Title: JEQ12_010650 Uncharacterized protein, Ovis aries [A0A6P3T3X5]

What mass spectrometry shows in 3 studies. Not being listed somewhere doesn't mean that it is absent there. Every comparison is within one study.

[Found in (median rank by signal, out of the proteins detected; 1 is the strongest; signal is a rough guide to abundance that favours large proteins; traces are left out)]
liver  #900 of 4800 (1 study)
lymphatic muscle cells  #460 of 770 (1 study)

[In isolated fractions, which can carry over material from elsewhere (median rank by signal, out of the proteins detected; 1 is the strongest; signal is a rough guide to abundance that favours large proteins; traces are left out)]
amniotic epithelial cells, microvesicle-depleted culture medium  #340 of 2100 (1 study)